Title: St8sia4 knockout versus wild-type mouse bone marrow inflammatory monocytes

St8sia4 encodes a polysialyltransferase (PST) that adds long chains of alpha-2,8-linked sialic acid (polysialic acid) to a small set of carrier glycoproteins. Mice lacking St8sia4 have inflammatory monocytes with impaired chemotaxis. Inflammatory monocytes were isolated from the bone marrow of knockout and wild-type mice and their whole-cell proteomes compared by label-free data-independent mass spectrometry.

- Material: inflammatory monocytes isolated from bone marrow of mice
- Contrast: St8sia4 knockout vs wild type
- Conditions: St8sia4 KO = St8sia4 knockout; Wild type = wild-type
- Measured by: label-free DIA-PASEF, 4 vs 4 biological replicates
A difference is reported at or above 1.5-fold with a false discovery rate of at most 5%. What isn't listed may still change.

Of 6663 proteins tested, 5 were higher and 10 lower in “St8sia4 KO” than in “Wild type”.

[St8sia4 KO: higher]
gene,name,factor,consistent replicates
Wdfy1,WD repeat and FYVE domain-containing protein 1,6.4x,4/4
Trim14,Tripartite motif-containing protein 14,3.2x,4/4
Serpinb10,Serpin B10,1.6x,4/4
Rbbp4,Histone-binding protein RBBP4,1.6x,4/4

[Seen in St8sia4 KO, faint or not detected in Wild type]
gene name,protein,replicates detected
D2hgdh,"D-2-hydroxyglutarate dehydrogenase, mitochondrial",4/4

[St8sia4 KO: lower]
gene,name,factor,consistent replicates
Hebp1,Heme-binding protein 1,3.3x,4/4
Slpi,Antileukoproteinase,2.6x,4/4
Cald1,Caldesmon 1,2.3x,4/4
Auh,"Methylglutaconyl-CoA hydratase, mitochondrial",2.2x,4/4
Ogfod2,2-oxoglutarate and iron-dependent oxygenase domain-containing protein 2,2.2x,4/4
Parp3,Protein mono-ADP-ribosyltransferase PARP3,2.1x,4/4
Lmna,Prelamin-A/C,1.9x,4/4
Smg9,Nonsense-mediated mRNA decay factor SMG9,1.6x,4/4
Gtpbp3,"5-taurinomethyluridine-[tRNA] synthase subunit GTPB3, mitochondrial",1.5x,4/4

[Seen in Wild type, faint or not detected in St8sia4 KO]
gene,protein name,replicates detected
St8sia4,"CMP-N-acetylneuraminate-poly-alpha-2,8-sialyltransferase",4/4

St8sia4 itself was detected in wild-type cells but not in knockout cells, confirming the genotype, and otherwise very few proteins differ. Wdfy1, the largest measured fold increase, lies on the same chromosome as St8sia4, so it may reflect donor-strain DNA carried along with the targeted allele rather than loss of polysialylation. Among decreases are the secreted protease inhibitor Slpi and the heme-binding protein Hebp1.